== Peroxidase (Os01g0327100) in Oryza sativa ==

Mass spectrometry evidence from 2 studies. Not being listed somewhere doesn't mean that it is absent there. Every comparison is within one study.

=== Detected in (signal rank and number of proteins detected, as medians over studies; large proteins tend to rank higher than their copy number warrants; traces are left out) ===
• leaf: rank 740 of 7700 (2 studies, 640 to 840)
• seed: rank 2300 of 6000 (1 study)

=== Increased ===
• 150 mM NaCl (12 h) vs untreated — leaves of two-week-old hydroponically grown rice plants — 1.7-fold (n=3)

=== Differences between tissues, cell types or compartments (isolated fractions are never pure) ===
• seed vs leaf — Oryza sativa — 4.5-fold lower (n=3)